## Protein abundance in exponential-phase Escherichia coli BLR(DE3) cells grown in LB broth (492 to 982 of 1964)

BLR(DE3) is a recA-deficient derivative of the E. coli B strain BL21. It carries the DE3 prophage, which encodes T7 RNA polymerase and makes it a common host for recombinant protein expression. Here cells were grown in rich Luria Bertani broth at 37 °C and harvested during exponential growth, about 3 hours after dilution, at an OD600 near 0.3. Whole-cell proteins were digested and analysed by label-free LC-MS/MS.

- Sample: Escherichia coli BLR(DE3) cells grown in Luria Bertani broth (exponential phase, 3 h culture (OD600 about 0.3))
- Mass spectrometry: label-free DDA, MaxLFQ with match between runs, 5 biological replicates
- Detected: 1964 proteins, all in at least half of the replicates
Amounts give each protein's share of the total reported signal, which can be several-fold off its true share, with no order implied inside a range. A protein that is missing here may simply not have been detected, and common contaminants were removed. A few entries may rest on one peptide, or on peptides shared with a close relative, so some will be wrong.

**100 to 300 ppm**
- accB, Biotin carboxyl carrier protein of acetyl-CoA carboxylase
- acuI, Probable acrylyl-CoA reductase AcuI
- aldB, Aldehyde dehydrogenase B
- allA, Ureidoglycolate lyase
- amiC, N-acetylmuramoyl-L-alanine amidase AmiC
- ampD, 1,6-anhydro-N-acetylmuramyl-L-alanine amidase AmpD
- anmK, Anhydro-N-acetylmuramic acid kinase
- aphA, Class B acid phosphatase
- apt, Adenine phosphoribosyltransferase
- araF, L-arabinose-binding periplasmic protein
- arcB, Aerobic respiration control sensor protein ArcB
- argB, Acetylglutamate kinase
- argG, Argininosuccinate synthase
- argR, Arginine repressor
- arnC, Undecaprenyl-phosphate 4-deoxy-4-formamido-L-arabinose transferase
- arnD, Probable 4-deoxy-4-formamido-L-arabinose-phosphoundecaprenol deformylase ArnD
- aroG, Phospho-2-dehydro-3-deoxyheptonate aldolase, Phe-sensitive
- artI, Putative ABC transporter arginine-binding protein 2
- artP, Arginine transport ATP-binding protein ArtP
- asd, Aspartate-semialdehyde dehydrogenase
- asmA, Protein AsmA
- astD, N-succinylglutamate 5-semialdehyde dehydrogenase
- atpB, ATP synthase subunit a
- bamC, Outer membrane protein assembly factor BamC
- bamE, Outer membrane protein assembly factor BamE
- bcp, Peroxiredoxin Bcp
- bcsB, Cyclic di-GMP-binding protein
- betB, Betaine aldehyde dehydrogenase
- bfr, Bacterioferritin
- bglA, 6-phospho-beta-glucosidase BglA
- bluF, Blue light- and temperature-regulated antirepressor BluF
- bssS, Biofilm regulator BssS
- cbpA, Curved DNA-binding protein
- cirA, Colicin I receptor
- clpA, ATP-dependent Clp protease ATP-binding subunit ClpA
- coaBC, Coenzyme A biosynthesis bifunctional protein CoaBC
- cobB, NAD-dependent protein deacylase
- codA, Cytosine deaminase
- corA, Magnesium transport protein CorA
- cpoB, Cell division coordinator CpoB
- cra, Catabolite repressor/activator
- cueO, Multicopper oxidase CueO
- cueR, HTH-type transcriptional regulator CueR
- cutC, PF03932 family protein CutC
- cvrA, K(+)/H(+) antiporter NhaP2
- cyaY, Iron-sulfur cluster assembly protein CyaY
- cydC, Glutathione/L-cysteine transport system ATP-binding/permease protein CydC
- cysB, HTH-type transcriptional regulator CysB
- cysG, Siroheme synthase
- cysJ, Sulfite reductase [NADPH] flavoprotein alpha-component
- cysM, Cysteine synthase B
- cysN, Sulfate adenylyltransferase subunit 1
- cysP, Thiosulfate-binding protein
- cysQ, 3'(2'),5'-bisphosphate nucleotidase CysQ
- cysS, Cysteine--tRNA ligase
- dadA, D-amino acid dehydrogenase
- dapB, 4-hydroxy-tetrahydrodipicolinate reductase
- dapE, Succinyl-diaminopimelate desuccinylase
- dcp, Dipeptidyl carboxypeptidase
- dcrB, Inner membrane lipoprotein DcrB
- ddlA, D-alanine--D-alanine ligase A
- degP, Periplasmic serine endoprotease DegP
- degQ, Periplasmic pH-dependent serine endoprotease DegQ
- der, GTPase Der
- dhaK, PEP-dependent dihydroxyacetone kinase, dihydroxyacetone-binding subunit DhaK
- dhaL, PEP-dependent dihydroxyacetone kinase, ADP-binding subunit DhaL
- dkgA, Methylglyoxal reductase DkgA
- dnaA, Chromosomal replication initiator protein DnaA
- dnaB, Replicative DNA helicase DnaB
- dnaE, DNA polymerase III subunit alpha
- dsbC, Thiol:disulfide interchange protein DsbC
- dusA, tRNA-dihydrouridine(20/20a) synthase
- emrA, Multidrug export protein EmrA
- engB, Probable GTP-binding protein EngB
- epmA, Elongation factor P--(R)-beta-lysine ligase
- era, GTPase Era
- erpA, Iron-sulfur cluster insertion protein ErpA
- eutB, Ethanolamine ammonia-lyase large subunit
- exbB, Biopolymer transport protein ExbB
- fabA, 3-hydroxydecanoyl-[acyl-carrier-protein] dehydratase
- fadE, Acyl-coenzyme A dehydrogenase
- fadI, 3-ketoacyl-CoA thiolase FadI
- fadJ, Fatty acid oxidation complex subunit alpha
- fdoG, Formate dehydrogenase-O major subunit
- ffh, Signal recognition particle protein
- fmt, Methionyl-tRNA formyltransferase
- folA, Dihydrofolate reductase
- folC, Dihydrofolate synthase/folylpolyglutamate synthase
- folD, Bifunctional protein FolD
- folP, Dihydropteroate synthase
- frdA, Fumarate reductase flavoprotein subunit
- frdB, Fumarate reductase iron-sulfur subunit
- fre, NAD(P)H-flavin reductase
- frmA, S-(hydroxymethyl)glutathione dehydrogenase
- frsA, Esterase FrsA
- fruB, Multiphosphoryl transfer protein
- ftsA, Cell division protein FtsA
- ftsK, DNA translocase FtsK
- ftsP, Cell division protein FtsP
- ftsX, Cell division protein FtsX
- fucI, L-fucose isomerase
- gabD, Succinate-semialdehyde dehydrogenase [NADP(+)] GabD
- galS, HTH-type transcriptional regulator GalS
- galU, UTP--glucose-1-phosphate uridylyltransferase
- gatC, PTS system galactitol-specific EIIC component
- gatY, D-tagatose-1,6-bisphosphate aldolase subunit GatY
- gcd, Quinoprotein glucose dehydrogenase
- ghrB, Glyoxylate/hydroxypyruvate reductase B
- glcG, Protein GlcG
- glgA, Glycogen synthase
- glgC, Glucose-1-phosphate adenylyltransferase
- glgP, Glycogen phosphorylase
- glmU, Bifunctional protein GlmU
- glnE, Bifunctional glutamine synthetase adenylyltransferase/adenylyl-removing enzyme
- glnQ, Glutamine transport ATP-binding protein GlnQ
- gloA, Lactoylglutathione lyase
- gloB, Hydroxyacylglutathione hydrolase GloB
- glpR, Glycerol-3-phosphate regulon repressor
- glpX, Fructose-1,6-bisphosphatase 1 class 2
- glyQ, Glycine--tRNA ligase alpha subunit
- gnsA, Protein GnsA
- gpmB, Probable phosphoglycerate mutase GpmB
- gpr, L-glyceraldehyde 3-phosphate reductase
- gpsA, Glycerol-3-phosphate dehydrogenase [NAD(P)+]
- gpt, Xanthine-guanine phosphoribosyltransferase
- grxB, Glutaredoxin 2
- grxC, Glutaredoxin 3
- gshA, Glutamate--cysteine ligase
- gsiB, Glutathione-binding protein GsiB
- gsk, Guanosine-inosine kinase
- gss, Bifunctional glutathionylspermidine synthetase/amidase
- gstA, Glutathione S-transferase GstA
- guaC, GMP reductase
- gutQ, Arabinose 5-phosphate isomerase GutQ
- gyrA, DNA gyrase subunit A
- hemC, Porphobilinogen deaminase
- hemX, Protein HemX
- hemY, Protein HemY
- hflK, Modulator of FtsH protease HflK
- hflX, GTPase HflX
- hinT, Purine nucleoside phosphoramidase
- hisD, Histidinol dehydrogenase
- hisF, Imidazole glycerol phosphate synthase subunit HisF
- hisG, ATP phosphoribosyltransferase
- hisH, Imidazole glycerol phosphate synthase subunit HisH
- hpt, Hypoxanthine phosphoribosyltransferase
- hscB, Co-chaperone protein HscB
- hsdM, Type I restriction enzyme EcoKI methylase subunit
- hsdR, Type I restriction enzyme EcoKI endonuclease subunit
- hxpA, Hexitol phosphatase A
- hxpB, Hexitol phosphatase B
- hybC, Hydrogenase-2 large chain
- iaaA, Isoaspartyl peptidase
- iclR, Transcriptional repressor IclR
- ilvA, L-threonine dehydratase biosynthetic IlvA
- ilvE, Branched-chain-amino-acid aminotransferase
- iscA, Iron-binding protein IscA
- iscR, HTH-type transcriptional regulator IscR
- ispF, 2-C-methyl-D-erythritol 2,4-cyclodiphosphate synthase
- ispH, 4-hydroxy-3-methylbut-2-enyl diphosphate reductase
- kdsB, 3-deoxy-manno-octulosonate cytidylyltransferase
- lacZ, Beta-galactosidase
- lepA, Elongation factor 4
- letB, Lipophilic envelope-spanning tunnel protein B
- leuC, 3-isopropylmalate dehydratase large subunit
- leuD, 3-isopropylmalate dehydratase small subunit
- lexA, LexA repressor
- livJ, Leu/Ile/Val-binding protein
- lnt, Apolipoprotein N-acyltransferase
- loiP, Metalloprotease LoiP
- lolA, Outer-membrane lipoprotein carrier protein
- lolB, Outer-membrane lipoprotein LolB
- lpoA, Penicillin-binding protein activator LpoA
- lpoB, Penicillin-binding protein activator LpoB
- lptB, Lipopolysaccharide export system ATP-binding protein LptB
- lptF, Lipopolysaccharide export system permease protein LptF
- lpxC, UDP-3-O-acyl-N-acetylglucosamine deacetylase
- lysA, Diaminopimelate decarboxylase
- lysU, Lysine--tRNA ligase, heat inducible
- maeA, NAD-dependent malic enzyme
- malQ, 4-alpha-glucanotransferase
- manA, Mannose-6-phosphate isomerase
- mazG, Nucleoside triphosphate pyrophosphohydrolase
- mdoD, Glucans biosynthesis protein D
- mdoG, Glucans biosynthesis protein G
- melB, Melibiose permease
- melR, Melibiose operon regulatory protein
- menB, 1,4-dihydroxy-2-naphthoyl-CoA synthase
- metB, Cystathionine gamma-synthase
- metE, 5-methyltetrahydropteroyltriglutamate--homocysteine methyltransferase
- metG, Methionine--tRNA ligase
- metH, Methionine synthase
- metN, Methionine import ATP-binding protein MetN
- mfd, Transcription-repair-coupling factor
- mglA, Galactose/methyl galactoside import ATP-binding protein MglA
- mgtA, Magnesium-transporting ATPase, P-type 1
- mhpR, DNA-binding transcriptional activator MhpR
- miaB, tRNA-2-methylthio-N(6)-dimethylallyladenosine synthase
- minE, Cell division topological specificity factor
- mioC, Protein MioC
- mlaA, Intermembrane phospholipid transport system lipoprotein MlaA
- mlaD, Intermembrane phospholipid transport system binding protein MlaD
- mnmA, tRNA-specific 2-thiouridylase MnmA
- mnmG, tRNA uridine 5-carboxymethylaminomethyl modification enzyme MnmG
- mntR, Transcriptional regulator MntR
- moaB, Molybdenum cofactor biosynthesis protein B
- mog, Molybdopterin adenylyltransferase
- mpl, UDP-N-acetylmuramate--L-alanyl-gamma-D-glutamyl-meso-2,6-diaminoheptandioate ligase
- mppA, Periplasmic murein peptide-binding protein MppA
- mrcA, Penicillin-binding protein 1A
- msbA, ATP-dependent lipid A-core flippase
- mscL, Large-conductance mechanosensitive channel
- msrB, Peptide methionine sulfoxide reductase MsrB
- murA, UDP-N-acetylglucosamine 1-carboxyvinyltransferase
- murE, UDP-N-acetylmuramoyl-L-alanyl-D-glutamate--2,6-diaminopimelate ligase
- mutS, DNA mismatch repair protein MutS
- nadC, Nicotinate-nucleotide pyrophosphorylase [carboxylating]
- nagA, N-acetylglucosamine-6-phosphate deacetylase
- nagB, Glucosamine-6-phosphate deaminase
- nagD, Ribonucleotide monophosphatase NagD
- nagZ, Beta-hexosaminidase
- nanR, HTH-type transcriptional repressor NanR
- narL, Nitrate/nitrite response regulator protein NarL
- narP, Nitrate/nitrite response regulator protein NarP
- nemA, N-ethylmaleimide reductase
- nfo, Endonuclease 4
- nfsA, Oxygen-insensitive NADPH nitroreductase
- nikR, Nickel-responsive regulator
- nlpI, Lipoprotein NlpI
- nrdR, Transcriptional repressor NrdR
- nudE, ADP compounds hydrolase NudE
- nudF, ADP-ribose pyrophosphatase
- nudK, GDP-mannose pyrophosphatase
- nuoB, NADH-quinone oxidoreductase subunit B
- nuoE, NADH-quinone oxidoreductase subunit E
- nuoI, NADH-quinone oxidoreductase subunit I
- obgE, GTPase ObgE/CgtA
- ogt, Methylated-DNA--protein-cysteine methyltransferase
- ompR, DNA-binding dual transcriptional regulator OmpR
- ompW, Outer membrane protein W
- oppF, Oligopeptide transport ATP-binding protein OppF
- osmC, Peroxiredoxin OsmC
- oxyR, DNA-binding transcriptional dual regulator OxyR
- panB, 3-methyl-2-oxobutanoate hydroxymethyltransferase
- panD, Aspartate 1-decarboxylase
- panZ, PanD regulatory factor
- parC, DNA topoisomerase 4 subunit A
- pdxB, Erythronate-4-phosphate dehydrogenase
- pdxY, Pyridoxal kinase PdxY
- pepE, Peptidase E
- pepP, Xaa-Pro aminopeptidase
- pfkB, ATP-dependent 6-phosphofructokinase isozyme 2
- pflA, Pyruvate formate-lyase 1-activating enzyme
- pheA, Bifunctional chorismate mutase/prephenate dehydratase
- pldA, Phospholipase A1
- pliG, Inhibitor of g-type lysozyme
- plsB, Glycerol-3-phosphate acyltransferase
- plsX, Phosphate acyltransferase
- pmbA, Metalloprotease PmbA
- pncA, Nicotinamidase
- pntB, NAD(P) transhydrogenase subunit beta
- polA, DNA polymerase I
- potA, Spermidine/putrescine import ATP-binding protein PotA
- ppiC, Peptidyl-prolyl cis-trans isomerase C
- ppsR, Phosphoenolpyruvate synthase regulatory protein
- pqiC, Intermembrane transport lipoprotein PqiC
- prmA, Ribosomal protein L11 methyltransferase
- prmB, Ribosomal protein uL3 glutamine methyltransferase
- proB, Glutamate 5-kinase
- proC, Pyrroline-5-carboxylate reductase
- proP, Proline/betaine transporter
- proV, Glycine betaine/proline betaine transport system ATP-binding protein ProV
- prpB, 2-methylisocitrate lyase
- psd, Phosphatidylserine decarboxylase proenzyme
- pspC, Phage shock protein C
- pssA, CDP-diacylglycerol--serine O-phosphatidyltransferase PssA
- pth, Peptidyl-tRNA hydrolase
- ptrA, Protease 3
- ptsG, PTS system glucose-specific EIICB component
- ptsN, Nitrogen regulatory protein
- purB, Adenylosuccinate lyase
- purR, HTH-type transcriptional repressor PurR
- putA, Bifunctional protein PutA
- puuD, Gamma-glutamyl-gamma-aminobutyrate hydrolase PuuD
- pyrC, Dihydroorotase
- pyrE, Orotate phosphoribosyltransferase
- pyrF, Orotidine 5'-phosphate decarboxylase
- pyrI, Aspartate carbamoyltransferase regulatory chain
- qmcA, Protein QmcA
- qorA, Quinone oxidoreductase 1
- qorB, Quinone oxidoreductase 2
- queC, 7-cyano-7-deazaguanine synthase
- queD, 6-carboxy-5,6,7,8-tetrahydropterin synthase
- queF, NADPH-dependent 7-cyano-7-deazaguanine reductase
- raiA, Ribosome-associated inhibitor A
- rapA, RNA polymerase-associated protein RapA
- rapZ, RNase adapter protein RapZ
- rbbA, Ribosome-associated ATPase
- rdgB, dITP/XTP pyrophosphatase
- recB, RecBCD enzyme subunit RecB
- rfbA, Glucose-1-phosphate thymidylyltransferase 1
- rfbB, dTDP-glucose 4,6-dehydratase 1
- rhlB, ATP-dependent RNA helicase RhlB
- rhlE, ATP-dependent RNA helicase RhlE
- ribB, 3,4-dihydroxy-2-butanone 4-phosphate synthase
- rihA, Pyrimidine-specific ribonucleoside hydrolase RihA
- rimM, Ribosome maturation factor RimM
- rimO, Ribosomal protein uS12 methylthiotransferase RimO
- rlmE, Ribosomal RNA large subunit methyltransferase E
- rlmJ, Ribosomal RNA large subunit methyltransferase J
- rlmM, Ribosomal RNA large subunit methyltransferase M
- rluB, Ribosomal large subunit pseudouridine synthase B
- rluF, Dual-specificity RNA pseudouridine synthase RluF
- rnb, Exoribonuclease 2
- rnd, Ribonuclease D
- rng, Ribonuclease G
- rnk, Regulator of nucleoside diphosphate kinase
- rnr, Ribonuclease R
- rodZ, Cytoskeleton protein RodZ
- rof, Protein rof
- roxA, Ribosomal protein uL16 3-hydroxylase
- rph, Truncated inactive ribonuclease PH
- rpmC, Large ribosomal subunit protein uL29
- rpoD, RNA polymerase sigma factor RpoD
- rpoZ, DNA-directed RNA polymerase subunit omega
- rpsS, Small ribosomal subunit protein uS19
- rpsU, Small ribosomal subunit protein bS21
- rraA, Regulator of ribonuclease activity A
- rsd, Regulator of sigma D
- rseP, Regulator of sigma-E protease RseP
- rsmA, Ribosomal RNA small subunit methyltransferase A
- rsmC, Ribosomal RNA small subunit methyltransferase C
- rsmG, Ribosomal RNA small subunit methyltransferase G
- rsmH, Ribosomal RNA small subunit methyltransferase H
- ruvB, Holliday junction branch migration complex subunit RuvB
- sbp, Sulfate-binding protein
- sdaA, L-serine dehydratase 1
- sdaB, L-serine dehydratase 2
- secF, Protein translocase subunit SecF
- selA, L-seryl-tRNA(Sec) selenium transferase
- selD, Selenide, water dikinase
- seqA, Negative modulator of initiation of replication
- serA, D-3-phosphoglycerate dehydrogenase
- serB, Phosphoserine phosphatase
- slyB, Outer membrane lipoprotein SlyB
- sohB, Probable protease SohB
- solA, N-methyl-L-tryptophan oxidase
- speD, S-adenosylmethionine decarboxylase proenzyme
- spoT, Bifunctional (p)ppGpp synthase/hydrolase SpoT
- srkA, Stress response kinase A
- srmB, ATP-dependent RNA helicase SrmB
- sseA, 3-mercaptopyruvate sulfurtransferase
- stpA, DNA-binding protein StpA
- tas, Protein tas
- tatA, Sec-independent protein translocase protein TatA
- tatE, Sec-independent protein translocase protein TatE
- tcdA, tRNA threonylcarbamoyladenosine dehydratase
- tcyP, L-cystine transporter TcyP
- tesA, Thioesterase 1/protease 1/lysophospholipase L1
- tesB, Acyl-CoA thioesterase 2
- tgt, Queuine tRNA-ribosyltransferase
- thiD, Hydroxymethylpyrimidine/phosphomethylpyrimidine kinase
- thiI, tRNA sulfurtransferase
- thiM, Hydroxyethylthiazole kinase
- thrA, Bifunctional aspartokinase/homoserine dehydrogenase 1
- thrC, Threonine synthase
- thrS, Threonine--tRNA ligase
- thyA, Thymidylate synthase
- tmk, Thymidylate kinase
- tnaB, Low affinity tryptophan permease
- tolB, Tol-Pal system protein TolB
- trhO, tRNA uridine(34) hydroxylase
- trhP, tRNA hydroxylation protein P
- trmB, tRNA (guanine-N(7)-)-methyltransferase
- trmJ, tRNA (cytidine/uridine-2'-O-)-methyltransferase TrmJ
- trpA, Tryptophan synthase alpha chain
- trpB, Tryptophan synthase beta chain
- tsaC, Threonylcarbamoyl-AMP synthase
- tsaD, tRNA N6-adenosine threonylcarbamoyltransferase
- ttcA, tRNA-cytidine(32) 2-sulfurtransferase
- tyrA, T-protein
- tyrB, Aromatic-amino-acid aminotransferase
- ubiB, Probable protein kinase UbiB
- ubiD, 3-octaprenyl-4-hydroxybenzoate carboxy-lyase
- ubiE, Ubiquinone/menaquinone biosynthesis C-methyltransferase UbiE
- ubiF, 3-demethoxyubiquinol 3-hydroxylase
- ubiG, Ubiquinone biosynthesis O-methyltransferase
- ugpB, sn-glycerol-3-phosphate-binding periplasmic protein UgpB
- ulaG, Probable L-ascorbate-6-phosphate lactonase UlaG
- upp, Uracil phosphoribosyltransferase
- usg, USG-1 protein
- ushA, Protein UshA
- uspG, Universal stress protein UP12
- uup, ATP-binding protein Uup
- uvrA, UvrABC system protein A
- uvrD, DNA helicase II
- uxaC, Uronate isomerase
- uxuB, D-mannonate oxidoreductase
- wecC, UDP-N-acetyl-D-mannosamine dehydrogenase
- wecE, dTDP-4-amino-4,6-dideoxygalactose transaminase
- wzzB, Chain length determinant protein
- wzzE, ECA polysaccharide chain length modulation protein
- xdhD, Probable hypoxanthine oxidase XdhD
- xthA, Exodeoxyribonuclease III
- yaaA, DNA-binding and peroxide stress resistance protein YaaA
- yadG, Uncharacterized ABC transporter ATP-binding protein YadG
- yaeH, UPF0325 protein YaeH
- yajL, Protein/nucleic acid deglycase 3
- yajQ, Nucleotide-binding protein YajQ
- ybaB, Nucleoid-associated protein YbaB
- ybbA, Uncharacterized ABC transporter ATP-binding protein YbbA
- ybeD, UPF0250 protein YbeD
- ybeY, Endoribonuclease YbeY
- ybhC, Putative acyl-CoA thioester hydrolase YbhC
- ybhF, Probable multidrug ABC transporter ATP-binding protein YbhF
- ybhG, UPF0194 membrane protein YbhG
- ybiS, Probable L,D-transpeptidase YbiS
- ybiT, Probable ATP-binding protein YbiT
- ybjQ, UPF0145 protein YbjQ
- ycaR, UPF0434 protein YcaR
- ycbX, Uncharacterized protein YcbX
- yccF, Inner membrane protein YccF
- ycdX, Probable phosphatase YcdX
- ycdY, Chaperone protein YcdY
- yceD, Large ribosomal RNA subunit accumulation protein YceD
- yceH, UPF0502 protein YceH
- yceI, Protein YceI
- ycgM, Oxaloacetate tautomerase YcgM
- ychF, Ribosome-binding ATPase YchF
- yciI, Protein YciI
- yciK, Uncharacterized oxidoreductase YciK
- yciO, Uncharacterized protein YciO
- ycjG, L-Ala-D/L-Glu epimerase
- ydbK, Probable pyruvate-flavodoxin oxidoreductase
- ydcJ, 2-oxoadipate dioxygenase/decarboxylase
- ydeN, Uncharacterized sulfatase YdeN
- ydgH, Protein YdgH
- ydgJ, Uncharacterized oxidoreductase YdgJ
- ydhF, Oxidoreductase YdhF
- ydhR, Putative monooxygenase YdhR
- ydiJ, D-2-hydroxyglutarate dehydrogenase
- ydjA, Putative NAD(P)H nitroreductase YdjA
- yeaG, Serine/threonine kinase YeaG
- yeaY, Uncharacterized lipoprotein YeaY
- yecA, Uncharacterized protein YecA
- yecD, Isochorismatase family protein YecD
- yeeZ, Protein YeeZ
- yegU, Uncharacterized protein YegU
- yeiP, Elongation factor P-like protein
- yejK, Nucleoid-associated protein YejK
- yfaZ, Outer membrane protein YfaZ
- yfcL, Uncharacterized protein YfcL
- yfeY, Uncharacterized protein YfeY
- yfgD, Uncharacterized protein YfgD
- yfgM, Ancillary SecYEG translocon subunit
- yfhM, Alpha-2-macroglobulin
- ygeA, Broad specificity amino-acid racemase YgeA
- ygfK, Putative oxidoreductase YgfK
- yggL, Uncharacterized protein YggL
- yggS, Pyridoxal phosphate homeostasis protein
- yggX, Probable Fe(2+)-trafficking protein
- yghJ, Putative lipoprotein AcfD homolog
- ygiC, Putative acid--amine ligase YgiC
- ygiF, Inorganic triphosphatase
- ygiQ, UPF0313 protein YgiQ
- ygiW, Protein YgiW
- ygjR, Uncharacterized oxidoreductase YgjR
- yhbS, Uncharacterized N-acetyltransferase YhbS
- yhbW, Luciferase-like monooxygenase
- yhdP, Intermembrane phospholipid transporter YhdP
- yheO, Uncharacterized protein YheO
- yhjJ, Protein YhjJ
- yicH, AsmA family protein YicH
- yidR, Uncharacterized protein YidR
- yihD, Protein YihD
- yjaG, Uncharacterized protein YjaG
- yjbR, Uncharacterized protein YjbR
- yjdC, HTH-type transcriptional regulator YjdC
- yjiM, Putative dehydratase subunit YjiM
- ylaC, Inner membrane protein YlaC
- yniA, Probable ketoamine kinase YniA
- yphG, Uncharacterized protein YphG
- yqcA, Flavodoxin YqcA
- yqfB, N(4)-acetylcytidine amidohydrolase
- yqgE, UPF0301 protein YqgE
- yqhD, NADPH-dependent aldehyde reductase YqhD
- ysgA, Putative carboxymethylenebutenolidase
- ytfP, Gamma-glutamylcyclotransferase family protein YtfP
- zapD, Cell division protein ZapD
- zipA, Cell division protein ZipA
- znuA, High-affinity zinc uptake system protein ZnuA